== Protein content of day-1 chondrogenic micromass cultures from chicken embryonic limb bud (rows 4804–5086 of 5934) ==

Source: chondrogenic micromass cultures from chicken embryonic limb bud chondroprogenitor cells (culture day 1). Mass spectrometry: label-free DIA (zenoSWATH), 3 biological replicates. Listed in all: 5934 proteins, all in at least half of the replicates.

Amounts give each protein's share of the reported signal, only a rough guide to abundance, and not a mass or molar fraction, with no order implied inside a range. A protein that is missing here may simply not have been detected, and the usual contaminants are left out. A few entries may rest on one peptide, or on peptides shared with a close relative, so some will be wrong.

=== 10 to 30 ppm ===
A0A1D5NWF0 (Uncharacterized protein)
A0A1D5P580 (Helicase C-terminal domain-containing protein)
A0A1D5PAB7 (GPS2_interact domain-containing protein)
A0A1D5PCD2 (A2M_recep domain-containing protein)
A0A3Q2TYH4 (Uncharacterized protein)
A0A3Q2UF16 (Cyclic nucleotide-binding domain-containing protein)
A0A3Q2UNJ8 (Uncharacterized protein)
A0A3Q3A5B2 (Uncharacterized protein)
A0A3Q3A8Z6 (Uncharacterized protein)
A0A3Q3B247 (Ferlin_C domain-containing protein)
AADAT (Aminotran_1_2 domain-containing protein) [E1C9H5]
AAGAB (Uncharacterized protein) [A0A1D5PMM9]
AAMDC (Uncharacterized protein) [A0A1D5NUM3]
ABCC1 (Uncharacterized protein) [F1NM51]
ABL1 (Tyrosine-protein kinase) [F1NCD9]
ACBD5 (Acyl-CoA-binding domain-containing protein 5) [A0A1D5PJP5]
ACP2 (Uncharacterized protein) [F1NDT9]
ACTR8 (Actin-related protein 8) [A0A1L1RZR0]
ACVR1 (Receptor protein serine/threonine kinase) [A0A1D5P2D8]
ADGRL2 (Uncharacterized protein) [A0A1D5PDV9]
ADSSL1 (Adenylosuccinate synthetase isozyme 1) [F1NVD4]
AEN (Exonuclease domain-containing protein) [A0A1L1RN59]
AGAP1 (Uncharacterized protein) [A0A1D5PDD2]
AGPAT2 (1-acyl-sn-glycerol-3-phosphate acyltransferase) [E1BTF7]
AIDA (Uncharacterized protein) [A0A3Q2UHR6]
AIFM2 (Pyr_redox_2 domain-containing protein) [E1BR24]
ANTXR2 (VWFA domain-containing protein) [A0A1D5PUW7]
AP4E1 (AP4E_app_platf domain-containing protein) [A0A1D5PFK7]
ARHGAP10 (Uncharacterized protein) [A0A3Q2UF26]
ARID4B (ARID domain-containing protein) [A0A1D5PPZ1]
ARSK (Arylsulfatase K) [A0A1D5PAB3]
ATF7 (Cyclic AMP-dependent transcription factor ATF-7) [A0A1D5PF49]
ATM (Non-specific serine/threonine protein kinase) [E1C0Q6]
ATPAF2 (Uncharacterized protein) [E1BUZ7]
ATXN10 (Ataxin-10) [A0A1D5PLC3]
BCL11A (Uncharacterized protein) [A0A1D5PMI2]
BNIP2 (CRAL-TRIO domain-containing protein) [F1NEC1]
BNIP3L (Uncharacterized protein) [Q5ZLK0]
BPHL (Uncharacterized protein) [A0A1D5PYU9]
BRAT1 (Uncharacterized protein) [E1BWY6]
BROX (BRO1 domain- and CAAX motif-containing protein) [E1BY06]
BSDC1 (BSD domain-containing protein 1) [A0A1L1RIT3]
C20orf173 (Uncharacterized protein) [A0A1D5PWH2]
CAMK4 (Protein kinase domain-containing protein) [A0A1L1RWI9]
CAMKK2 (Protein kinase domain-containing protein) [A0A1D5PQU7]
CAMSAP1 (Uncharacterized protein) [A0A1D5NUT9]
CAP2 (Adenylyl cyclase-associated protein) [E1BZ03]
CCNL2 (Cyclin_C domain-containing protein) [A0A3Q2UJN6]
CDC123 (Cell division cycle protein 123 homolog) [A0A1L1RUE9]
CDH15 (AMP-binding domain-containing protein) [A0A1D5P6E8]
CES1L2 (Carboxylic ester hydrolase) [A0A1D5NX08]
CFAP36 (Cilia- and flagella-associated protein 36) [A0A3Q2U353]
CIT (Citron Rho-interacting kinase) [A0A3Q2U978]
CNOT6 (Poly(A)-specific ribonuclease) [A0A1D5P1T8]
CNOT6L (Poly(A)-specific ribonuclease) [E1C5L3]
COIL (Uncharacterized protein) [A0A3Q2TW52]
COL15A1 (LAM_G_DOMAIN domain-containing protein) [A0A1D5P9J0]
COLGALT1 (Uncharacterized protein) [A0A1D5P6H9]
COX10 (Heme O synthase) [Q5ZJY8]
CRAT (Carn_acyltransf domain-containing protein) [A0A1D5Q004]
CRISPLD1 (Cysteine-rich secretory protein LCCL domain-containing 1) [A0A1D5PAF5]
CTSO (Pept_C1 domain-containing protein) [Q5ZMK0]
CXorf40B (ASCH domain-containing protein) [E1BYP9]
DACH1 (Ski_Sno domain-containing protein) [A0A1D5PKA7]
DCAF5 (WD_REPEATS_REGION domain-containing protein) [F1NXD8]
DDX59 (RNA helicase) [A0A3Q2TUT5]
DENND1A (UDENN domain-containing protein) [A0A1D5PZQ5]
DFFA (CIDE-N domain-containing protein) [A0A1L1RIY5]
DPH1 (2-(3-amino-3-carboxypropyl)histidine synthase subunit 1) [F1NBE0]
DPYSL4 (Amidohydro-rel domain-containing protein) [F1NNK9]
DUSP12 (Protein-tyrosine-phosphatase) [F1N842]
EEF2K (Eukaryotic elongation factor 2 kinase) [E1C172]
EFR3B (Uncharacterized protein) [A0A3Q3AFQ6]
EIF4G2 (Eukaryotic translation initiation factor 4 gamma 2) [F1P4A7]
ELMSAN1 (Uncharacterized protein) [F1P4S4]
ENTPD1 (Uncharacterized protein) [A0A1D5PZJ5]
ENTPD5 (Ectonucleoside triphosphate diphosphohydrolase 5) [A0A1I7Q412]
EPDR1 (Uncharacterized protein) [A0A1D5PC09]
ERBB2 (Receptor protein-tyrosine kinase) [Q2EJ72]
EVI5 (Rab-GAP TBC domain-containing protein) [A0A1D5PYY0]
EXD2 (3'-5' exonuclease domain-containing protein) [A0A3Q2UIV3]
EXTL3 (Uncharacterized protein) [F1NGB8]
EYA1 (Eyes absent homolog) [A0A1D5NXI7]
F1NFM8 (Round spermatid basic protein 1)
F1NFV8 (WSD domain-containing protein)
F1NFY9 (Uncharacterized protein)
F1NJ24 (P-type Cu(+) transporter)
F1NNF9 (Ankyrin repeat and kinase domain containing 1)
FAM188A (Ubiquitin carboxyl-terminal hydrolase MINDY) [A0A1L1RPT9]
FAM18B1 (Golgi apparatus membrane protein TVP23 homolog) [F1NLV3]
FBXO42 (F-box domain-containing protein) [A0A1D5PGS9]
FBXO7 (F-box domain-containing protein) [F1NEB0]
FNDC3B (Uncharacterized protein) [E1BW51]
FOXJ3 (Fork-head domain-containing protein) [A0A3Q3AWD2]
FRMD6 (FERM domain-containing protein) [E1C3P9]
GAB1 (PH domain-containing protein) [A0A1D5PA98]
GABPB1 (ANK_REP_REGION domain-containing protein) [F1NXL3]
GALK2 (Uncharacterized protein) [Q5ZMN7]
GAS6 (Uncharacterized protein) [A0A1D5NVK3]
GATSL2 (Uncharacterized protein) [A0A1D5PUZ4]
GGA3 (Uncharacterized protein) [Q5F496]
GGT5 (Uncharacterized protein) [A0A1D5PG75]
GOLM1 (Uncharacterized protein) [E1C3N9]
GPCPD1 (Uncharacterized protein) [E1BYP8]
GPN3 (GPN-loop GTPase 3) [A0A1L1RYU3]
GRPEL2 (Uncharacterized protein) [A0A3Q2U6G0]
H6PD (Uncharacterized protein) [F1P581]
HAPLN3 (Uncharacterized protein) [E1BUN0]
HAUS3 (HAUS-augmin3 domain-containing protein) [A0A3Q2U4A5]
HDAC7 (Histone deacetylase) [Q5F432]
HEBP1 (Heme-binding protein 1) [F1NMB9]
HSD17B2 (Uncharacterized protein) [E1C6C8]
HYPK (HYPK_UBA domain-containing protein) [E1BWS9]
IFT122 (Intraflagellar transport protein 122 homolog) [A0A1D5PQD0]
IFT22 (Uncharacterized protein) [A0A1L1RKC4]
IFT27 (Uncharacterized protein) [A0A1D5PME6]
IFT57 (Intraflagellar transport protein 57 homolog) [E1C8D3]
IGF2R (Fibronectin type-II domain-containing protein) [A0A1D5P7X1]
INCENP (Inner centromere protein) [F1NBT9]
ITPR1 (Uncharacterized protein) [A0A1D5PJB1]
IVNS1ABP (BTB domain-containing protein) [A0A1D5NXS8]
JMJD1C (JmjC domain-containing protein) [F1N9P6]
KALRN (Non-specific serine/threonine protein kinase) [A0A1D5NZW8]
KATNB1 (Katanin p80 WD40 repeat-containing subunit B1) [A0A1L1RLF9]
KDM6A (Uncharacterized protein) [A0A1D5PNS2]
KIAA1210 (DUF4592 domain-containing protein) [A0A1L1RLX7]
KIF2C (Kinesin-like protein) [A0A1D5PY03]
KLHL31 (BTB domain-containing protein) [E1BTG0]
KMT2D ([Histone H3]-lysine(4) N-trimethyltransferase) [A0A1D5PFQ4]
LAMA4 (Uncharacterized protein) [F1NSZ5]
LMF1 (Lipase maturation factor) [A0A1L1RJB1]
LOC107049501 (15 kDa phosphoprotein enriched in astrocytes) [A0A3Q2UPE8]
LOC107050463 (HIT-type domain-containing protein) [A0A3Q2TY14]
LOC112531692 (Uncharacterized protein) [E1BVR2]
LOC426355 (Nuclear apoptosis-inducing factor 1) [R4GFG9]
LOC770392 (Uncharacterized protein) [A0A3Q2U756]
LRIF1 (Uncharacterized protein) [E1C2I6]
LRRC57 (Uncharacterized protein) [A0A1L1RZ25]
LSM12 (Protein LSM12 homolog) [A0A452J802]
MAN2B2 (Alpha-mannosidase) [F1NQF6]
MAP3K7 (Mitogen-activated protein kinase kinase kinase 7) [A0A1D5NUC4]
MED19 (Mediator of RNA polymerase II transcription subunit 19) [A0A3Q2UEQ9]
MED27 (Uncharacterized protein) [E1C267]
METTL10 (Methyltranfer_dom domain-containing protein) [A0A3Q2U9D4]
METTL5 (MTS domain-containing protein) [F1NZ60]
MFN1 (Dynamin-type G domain-containing protein) [Q5ZKH5]
MFSD5 (Major facilitator superfamily domain-containing protein 5) [A0A1D5PLZ5]
MKRN2 (Probable E3 ubiquitin-protein ligase makorin-2) [F1NI93]
MLST8 (G protein beta subunit-like) [F1NAZ4]
MPC1L (Mitochondrial pyruvate carrier) [Q5ZIR0]
NAF1 (H/ACA ribonucleoprotein complex non-core subunit NAF1) [F1NWY4]
NCEH1 (Uncharacterized protein) [F1NF25]
NDUFAF6 (Uncharacterized protein) [A0A1D5PQC5]
NFAT5 (RHD domain-containing protein) [B5BV17]
NFATC3 (RHD domain-containing protein) [A0A1D5P8S9]
NFIA (Nuclear factor 1) [A0A1D5PA51]
NKAPL (Nkap_C domain-containing protein) [Q5ZIJ3]
NPR2 (Guanylate cyclase) [R4GI22]
NR2C2 (Uncharacterized protein) [A0A3Q2U2X9]
NSRP1 (Coiled-coil domain-containing protein 55) [F1P283]
NUDT4 (Nudix hydrolase domain-containing protein) [A0A3Q2UFD5]
NWD1 (WD_REPEATS_REGION domain-containing protein) [F1NUK8]
ORC3 (Origin recognition complex subunit 3) [F1P1T5]
ORC4 (Origin recognition complex subunit 4) [A0A1L1RJC4]
OXR1 (Uncharacterized protein) [A0A1D5PBF2]
P2RX4 (P2X purinoceptor) [Q9PU37]
PAM (Uncharacterized protein) [A0A3Q3ANX6]
PAOX (Amino_oxidase domain-containing protein) [F1NJV1]
PARP3 (Protein mono-ADP-ribosyltransferase PARP3) [E1BSI0]
PC (Lipoyl-binding domain-containing protein) [A0A3Q2U983]
PDF (Peptide deformylase) [A0A3Q3AMM4]
PENK (Synenkephalin) [E1C652]
PEX16 (Peroxisomal membrane protein PEX16) [E1BVC0]
PHC3 (Uncharacterized protein) [F1P0K3]
PI4KB (Uncharacterized protein) [A0A1D5NW36]
PLBD2 (Phospholipase B-like) [F1P0Z3]
POLE4 (CBFD_NFYB_HMF domain-containing protein) [A0A1D5NY53]
POLG (DNA polymerase subunit gamma-1) [A0A1L1RT70]
POMGNT1 (Protein O-linked-mannose beta-1,2-N-acetylglucosaminyltransferase 1) [E1C532]
POSTN (Uncharacterized protein) [A0A3Q2U321]
PPM1H (PPM-type phosphatase domain-containing protein) [F1P551]
PRKCB (Protein kinase C) [A0A1D5PCZ1]
PRKDC (DNA-dependent protein kinase catalytic subunit) [A0A1L1RK07]
PROM1 (Uncharacterized protein) [A0A3Q2U8I8]
PSMD5 (26S proteasome non-ATPase regulatory subunit 5) [F1NKW9]
PSPH (O-phosphoserine phosphohydrolase) [E1C9F4]
PTCD1 (PPR_long domain-containing protein) [F1NIF9]
PTDSS2 (L-serine-phosphatidylethanolamine phosphatidyltransferase) [R9PXL7]
PUS3 (PseudoU_synth_1 domain-containing protein) [F1P3X5]
R3HDM2 (Uncharacterized protein) [A0A1D5NWI9]
R4R035 (Envelope polyprotein)
RAB28 (Uncharacterized protein) [A0A1D5P3W0]
RAB7L1 (Ras-related protein Rab) [F1N9R7]
RABL2A (Uncharacterized protein) [A0A1D5PVH8]
RAD54L2 (Uncharacterized protein) [A0A1D5PDU2]
RANBP10 (Uncharacterized protein) [F1NUL5]
RASSF1 (Uncharacterized protein) [A0A1D5PTR2]
RC3H1 (RING-type E3 ubiquitin transferase) [A0A1D5P331]
RCJMB04_13g19 (Secreted frizzled-related protein 1) [A0A1L1RQ37]
RCJMB04_17o24 (Ubinuclein-1) [Q5ZJI1]
RCJMB04_18k10 (Mitochondrial import inner membrane translocase subunit TIM17) [Q5ZJF5]
RCJMB04_20d7 (Trimethylguanosine synthase) [Q5ZJ77]
RCJMB04_20n15 (Phosphorylase kinase) [Q5ZJ45]
RCJMB04_25f21 (Mitogen-activated protein kinase) [Q5ZIK8]
RCJMB04_2l15 (WRNPLPNID domain-containing protein) [Q5F466]
RCJMB04_7g9 (Vacuolar protein sorting-associated protein 41 homolog) [A0A1D5PZF2]
REM1 (Uncharacterized protein) [A0A1L1RSF2]
REXO1 (Exonuclease domain-containing protein) [A0A1D5PKF6]
REXO5 (Uncharacterized protein) [Q5ZMH0]
RMND1 (DUF155 domain-containing protein) [E1BQW2]
RNASEH1 (Ribonuclease H1) [F1NN23]
ROR1 (Uncharacterized protein) [F1NML5]
RRN3 (Uncharacterized protein) [Q5ZKA0]
RSRC1 (Uncharacterized protein) [A0A1D5PL94]
RUFY3 (RUN domain-containing protein) [A0A3Q3A883]
SAL1 (Uncharacterized protein) [Q9DF77]
SALL4 (Uncharacterized protein) [Q5F3B8]
SAP30 (Uncharacterized protein) [A0A1D5PS35]
SASS6 (Spindle assembly abnormal protein 6 homolog) [F1P1V3]
SBF1 (Uncharacterized protein) [A0A1D5PEM8]
SCARF2 (Uncharacterized protein) [A0A1D5NYT1]
SE21Q1b (Capsid protein p27, alternate cleaved 1) [Q03853]
SELENBP1L3 (Uncharacterized protein) [A0A1D5P361]
SESTD1 (CRAL-TRIO domain-containing protein) [A0A1L1RW10]
SETD2 (Uncharacterized protein) [A0A3Q3AH13]
SETDB1 (Uncharacterized protein) [H9L3I9]
SIAT7C (alpha-N-acetylneuraminyl-2,3-beta-galactosyl-1,3-N-acetylgalactosaminide6-alpha-sialyltransferase) [F1NI12]
SIX5 (Homeobox domain-containing protein) [F1NHV5]
SLC25A33 (Uncharacterized protein) [E1C5T1]
SLC30A9 (Solute carrier family 30 member 9) [A0A1D5NVR1]
SLC35E3 (TPT domain-containing protein) [F1NGX8]
SLC39A6 (Uncharacterized protein) [A0A3Q2U1P1]
SLIT3 (Uncharacterized protein) [A0A3Q2U6E8]
SMIM12 (Uncharacterized protein) [A0A1D5PAL1]
SMPD2 (Endo/exonuclease/phosphatase domain-containing protein) [A0A1D5PL80]
SMTN (Calponin-homology (CH) domain-containing protein) [A0A1L1S0A7]
SMURF2 (HECT-type E3 ubiquitin transferase) [F1NJU6]
SMYD3 (Uncharacterized protein) [A0A1D5PZ08]
SNUPN (Snurportin-1) [A0A1D5NZ24]
SNX8 (PX domain-containing protein) [A0A3Q2U5T3]
SPATA20 (Thioredox_DsbH domain-containing protein) [A0A3Q2TSE6]
SPECC1 (Uncharacterized protein) [E1BVU7]
SRPK2 (Protein kinase domain-containing protein) [A0A1D5PSU1]
STAT2 (Signal transducer and activator of transcription) [A0A1D5PIV4]
STK25 (Protein kinase domain-containing protein) [A0A1D5PPH4]
STK4 (Non-specific serine/threonine protein kinase) [A0A1D5PDQ4]
TANC1 (Uncharacterized protein) [E1C607]
TARBP1 (SpoU_methylase domain-containing protein) [F1NP06]
TBC1D24 (TBC1 domain family member 24) [A0A1D5P4W1]
TBX18 (Uncharacterized protein) [A0A1D5P5K9]
TCF25 (Uncharacterized protein) [E1C2G1]
TFB2M (rRNA adenine N(6)-methyltransferase) [F1NSS3]
TFDP3 (Transcription factor) [F1P3E8]
TIMM21 (Mitochondrial import inner membrane translocase subunit Tim21) [E1BTY5]
TLK1 (Protein kinase domain-containing protein) [A0A1D5PFE5]
TMEM120A (Uncharacterized protein) [A0A1L1RMH9]
TMEM192 (Transmembrane protein 192) [A0A3Q2UAD1]
TNNT1 (Uncharacterized protein) [Q98916]
TNRC6A (UBA domain-containing protein) [A0A1D5P7S9]
TRAPPC10 (Foie-gras_1 domain-containing protein) [E1C7Y6]
TRAPPC9 (Uncharacterized protein) [A0A1D5NW61]
TRIM47 (Uncharacterized protein) [A0A1D5P0M2]
TSC22D1 (Uncharacterized protein) [R4GGX2]
TTC38L (Tetratricopeptide repeat protein 38) [A0A1D5P2V1]
TUBGCP4 (Gamma-tubulin complex component) [E1BQM2]
UBE3C (HECT-type E3 ubiquitin transferase) [F1NZJ6]
UBTD2 (Ubiquitin-like domain-containing protein) [A0A1D5P5V6]
USP8 (USP domain-containing protein) [A0A1D5PG34]
VAMP4 (V-SNARE coiled-coil homology domain-containing protein) [A0A1D5PIG8]
VASH1 (Uncharacterized protein) [A0A1D5PWX6]
VPS13A (Uncharacterized protein) [A0A1D5PJI9]
WASF1 (Wiskott-Aldrich syndrome protein family member) [E1C9B1]
WDR55 (WD_REPEATS_REGION domain-containing protein) [A0A1D5PX38]
WDR76 (WD repeat-containing protein 76) [A0A1D5PX51]
WWC3 (Uncharacterized protein) [A0A1D5NYA4]
YIPF1 (Protein YIPF) [E1C1H6]
ZC4H2 (C4H2-type domain-containing protein) [A0A1D5PGJ0]
ZNF148 (Uncharacterized protein) [E1BQG2]
ZNF292 (Uncharacterized protein) [A0A1D5PGH7]
ZNF318 (C2H2-type domain-containing protein) [A0A1D5PHD3]
ZNF346 (Uncharacterized protein) [F1P3R8]
ZNF516 (Uncharacterized protein) [A0A1D5P7I8]
ZNF853 (Uncharacterized protein) [A0A3Q3AFY1]